== Saccharomyces cerevisiae Outer spore wall protein RRT8 (RRT8) ==

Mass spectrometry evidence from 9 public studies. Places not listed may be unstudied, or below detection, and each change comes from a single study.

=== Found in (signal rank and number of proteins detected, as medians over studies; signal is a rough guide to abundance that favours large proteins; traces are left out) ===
- cultured cells | no. 2100 of 3900 (4 studies, 950 to 3100)

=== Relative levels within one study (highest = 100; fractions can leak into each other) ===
- fractions of cultured cells: ER membranes, Rtn1 immunoisolation 100, carbonate-washed membranes 31, crude membranes 17, whole 11

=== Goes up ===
- ups1Δ vs wild type — Saccharomyces cerevisiae cells grown in synthetic complete glucose medium — 1.9-fold (n=4)
- 37 °C vs 23 °C in wild type — mitochondria isolated from Saccharomyces cerevisiae YPH499 cells — 2.6-fold (n=4)

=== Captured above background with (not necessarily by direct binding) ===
- HA-PUB1 WT pull-down vs background control pull-down — anti-HA pull-downs from Saccharomyces cerevisiae cell lysates — 3.2-fold (n=5)
- HA-PUB1 mutant N pull-down vs background control pull-down — anti-HA pull-downs from Saccharomyces cerevisiae cell lysates — 3.4-fold (n=5)
- V5-Pdr3 pull-down vs untagged control, both under import stress — anti-V5 pull-downs of V5-Pdr3 from W303 yeast cells vs anti-V5 pull-downs from W303 yeast cells (no V5 tag control) — 2.9-fold (n=2)